# Polar metabolites in lavage fluid one week after intratracheal bleomycin versus saline in C57BL/6 mice

Bleomycin given into the trachea causes DNA damage in lung cells and acute lung injury that progresses to fibrosis, and it serves as a model of idiopathic pulmonary fibrosis. One week after bleomycin or saline, cell-free bronchoalveolar lavage fluid from male C57BL/6 mice was profiled by untargeted HILIC LC-MS/MS in negative ion mode.

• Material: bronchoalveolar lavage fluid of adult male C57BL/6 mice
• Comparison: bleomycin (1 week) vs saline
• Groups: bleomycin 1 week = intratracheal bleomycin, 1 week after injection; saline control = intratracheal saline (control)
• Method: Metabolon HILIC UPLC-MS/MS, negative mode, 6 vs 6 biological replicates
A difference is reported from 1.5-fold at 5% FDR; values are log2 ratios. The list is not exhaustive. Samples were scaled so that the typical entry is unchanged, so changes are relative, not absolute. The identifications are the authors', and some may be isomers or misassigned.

Of 50 compounds tested, 9 were higher and 4 lower in “bleomycin 1 week” than in “saline control”.

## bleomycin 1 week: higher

| name | log2 ratio | replicates agreeing | q |
| --- | --- | --- | --- |
| 3-Hydroxybutyric acid | +2.3 | 6/6 | 4e-05 |
| Ascorbic acid 3-sulfate (tentative) | +1.1 | 6/6 | 6e-05 |
| 2,3-Dihydroxybutyric acid | +1.0 | 6/6 | 0.003 |
| Mannose | +0.9 | 6/6 | 0.002 |
| 2-Hydroxyisovaleric acid | +0.7 | 6/6 | 0.0003 |
| Ethylmalonic acid | +0.7 | 6/6 | 0.02 |
| 2,6-Dihydroxybenzoic acid | +0.7 | 6/6 | 0.02 |
| 3-Hydroxyisobutyric acid | +0.6 | 6/6 | 0.03 |
| Fructose | +0.6 | 6/6 | 0.03 |

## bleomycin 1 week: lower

| metabolite | log2 ratio | replicates agreeing | q |
| --- | --- | --- | --- |
| Xanthine | -2.7 | 5/6 | 0.02 |
| Hypotaurine | -2.0 | 5/5 | 0.01 |
| N-Acetylaspartic acid | -1.7 | 6/6 | 0.04 |
| Glyceric acid | -1.7 | 6/6 | 8e-08 |

The ketone body 3-hydroxybutyric acid shows the largest rise, about 5-fold. Xanthine, hypotaurine, N-acetylaspartic acid and glyceric acid are each about 3- to 6.5-fold lower. Lavage from injured lungs gives more total signal and more detected features, so these differences describe relative composition, and plasma leak into the airspaces may contribute.